Title: Saccharomyces cerevisiae YLR407W Uncharacterized protein YLR407W

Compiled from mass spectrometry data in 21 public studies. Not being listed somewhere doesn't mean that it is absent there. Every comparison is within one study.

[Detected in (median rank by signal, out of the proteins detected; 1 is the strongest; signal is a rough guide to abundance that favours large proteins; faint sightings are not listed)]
- cultured cells — #2300 of 4000 (15 studies, middle half 2000 to 2600)

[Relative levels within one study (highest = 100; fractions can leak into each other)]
- fractions of cultured cells: 6,000 g pellet 100, 12,000 g pellet 64, 78,000 g pellet 54, 3,000 g pellet 40, down to cytosol 9

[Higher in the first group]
- 37 °C vs 23 °C in wild type [mitochondria isolated from Saccharomyces cerevisiae YPH499 cells]: 1.9× (n=4)

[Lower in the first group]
- tunicamycin (4 h) vs untreated [wild-type Saccharomyces cerevisiae cells grown in SCD medium]: quantified only in WT untreated (n=4)
- ups1Δ vs wild type [Saccharomyces cerevisiae cells grown in synthetic complete glucose medium]: 1.6× (n=4)
- 2 h glycerol at 37°C vs glucose, wild type [Saccharomyces cerevisiae BY4741 cells]: 1.9× (n=4)
- glucose starvation in SC medium for 20 h vs exponential growth in glucose medium [haploid Saccharomyces cerevisiae cells grown in SCD medium]: 1.7× (n=4)

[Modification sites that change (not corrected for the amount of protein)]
- S116 phosphorylation (Q06070): nitrogen starvation vs exponential growth, wild type [Saccharomyces cerevisiae wild-type cells grown in synthetic dextrose complete medium]: 1.6× lower (n=6)
- S70 phosphorylation (Q06070): starvation vs exponential growth [Saccharomyces cerevisiae BY4741 cells]: quantified only in Exponential (n=2)
- S73 phosphorylation (Q06070): starvation vs exponential growth [Saccharomyces cerevisiae BY4741 cells]: quantified only in Exponential (n=2)
- S83 phosphorylation (Q06070): starvation vs exponential growth [Saccharomyces cerevisiae BY4741 cells]: quantified only in Exponential (n=2)